## Os03g0827700 DEAD-box ATP-dependent RNA helicase 3, chloroplastic in Oryza sativa

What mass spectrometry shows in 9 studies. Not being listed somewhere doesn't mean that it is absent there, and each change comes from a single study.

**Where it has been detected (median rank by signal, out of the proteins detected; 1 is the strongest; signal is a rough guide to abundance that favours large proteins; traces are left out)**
* leaf — no. 530 of 6200 (7 studies, 250 to 2800)
* shoot — no. 840 of 4300 (1 study)
* leaf (Oryza sativa with Magnaporthe oryzae) — no. 850 of 2300 (1 study)
* shoot (Oryza sativa with Rhizoctonia solani) — no. 1300 of 4300 (1 study)
* seedling — no. 2100 of 4200 (1 study)

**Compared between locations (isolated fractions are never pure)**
* seed vs leaf — Oryza sativa — 4-fold lower (n=3)